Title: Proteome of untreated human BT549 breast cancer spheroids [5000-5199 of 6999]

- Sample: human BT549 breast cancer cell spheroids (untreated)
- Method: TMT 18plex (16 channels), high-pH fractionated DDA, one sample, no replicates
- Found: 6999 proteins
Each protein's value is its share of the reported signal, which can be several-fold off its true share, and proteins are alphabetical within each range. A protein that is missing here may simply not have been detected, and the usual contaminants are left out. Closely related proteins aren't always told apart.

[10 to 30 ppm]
- ABCB8
- ABCD1
- ABRAXAS2
- ACTC1
- ADPGK
- AFAP1
- AFG2B
- AGAP1
- AGTPBP1
- AKAP1
- ALG3
- ANAPC10
- ANKS1A
- ANXA9
- AP5Z1
- ARB2A
- ARHGAP10
- ARHGEF11
- ARHGEF17
- ARHGEF18
- ARHGEF40
- ARL6
- ARSD
- AS3MT
- ATF2
- B4GALNT1
- BBX
- BMPR2
- BORCS6
- BRF1
- BRPF3
- BTN2A1
- C19orf25
- C9orf72
- CDC42EP1
- CENPT
- CENPU
- CGNL1
- CNOT7
- COIL
- COQ8A
- COX7A2
- DCAF10
- DDA1
- DDX60L
- DENND6A
- DERL1
- DGLUCY
- DHRS1
- DHX57
- DNMT3A
- DR1
- DYNLRB1
- EBP
- ECHDC1
- ELP5
- ERBB2
- EZH2
- FABP3
- FBXO21
- FKBPL
- FLYWCH2
- FZD6
- GCA
- GEMIN6
- GINS3
- GINS4
- HDAC4
- HECTD4
- HMGN3
- HSD3B7
- IGFBP2
- IGSF3
- JADE2
- KANK1
- KAT8
- KDM4A
- KMT2D
- L3HYPDH
- LDAF1
- LGMN
- LMBRD2
- LRRC41
- LSR
- MAGED1
- MAST2
- MAX
- MCL1
- MED13L
- MICALL2
- MIX23
- MOCS3
- MRPL32
- MSL1
- MT-ATP6
- MTF2
- NADSYN1
- NDUFV3
- NEURL4
- NFKBIB
- NOA1
- NOVA1
- NR2C2
- NRF1
- NUMBL
- OBSL1
- OCLN
- OLFM1
- OLFML2B
- OTUD4
- PANK1
- PBLD
- PCBD2
- PCYOX1L
- PDLIM2
- PHF1
- PHF20L1
- PLPP6
- PLXNB1
- POMT1
- PPP1R12B
- PTPN14
- PVR
- PYGO2
- RAB25
- RAB7B
- RABEPK
- RBM33
- RBSN
- RCC1L
- RECQL5
- RNF169
- RPP40
- RPUSD3
- RRAS2
- RUNX1
- RXRA
- RYBP
- SAMD1
- SENP1
- SEPHS2
- SFXN3
- SGF29
- SIK2
- SLC25A35
- SLC66A2
- SMAD3
- SMTN
- SMURF2
- SMYD3
- SNAP47
- SPINDOC
- SRA1
- SRBD1
- SRD5A3
- SREBF2
- SRFBP1
- SRGAP3
- SRXN1
- ST14
- STXBP4
- SYTL4
- TAF1
- TAF10
- TAF4
- TAF9
- TAPBPL
- TBC1D1
- TBC1D20
- TBC1D22A
- TDP1
- TFCP2
- TIMELESS
- TLE1
- TMBIM1
- TMEM167A
- TP53BP2
- TSR3
- TTC27
- TTC9
- TUBA8
- TUT4
- TXNRD2
- UBE2C
- UBE2F
- UEVLD
- URB1
- UTP23
- VGLL4
- VMA12
- WDR87
- XPNPEP3
- ZBTB1
- ZDHHC17
- ZHX2
- ZNF346
- ZNF48
- ZNF703
- ZWINT
- ZZZ3